**MCI4, NADH dehydrogenase [ubiquinone] 1 alpha subcomplex subunit MCI4 in Candida albicans [Q5A995]**

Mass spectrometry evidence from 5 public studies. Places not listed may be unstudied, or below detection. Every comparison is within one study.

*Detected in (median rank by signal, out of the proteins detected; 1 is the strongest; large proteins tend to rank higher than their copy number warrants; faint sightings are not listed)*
- cultured cells [#1200 of 3600 (3 studies, 460 to 2200)]
- bone marrow-derived macrophages (Mus musculus with Candida albicans) [#4800 of 9300 (1 study)]

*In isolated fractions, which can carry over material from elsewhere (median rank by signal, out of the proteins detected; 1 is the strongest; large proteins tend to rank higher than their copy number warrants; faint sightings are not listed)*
- cultured cells, mitochondria [#430 of 2000 (1 study)]

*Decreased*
- Spider medium vs YNB minimal medium, in Candida albicans SC5314 cells: 1.8x (n=4)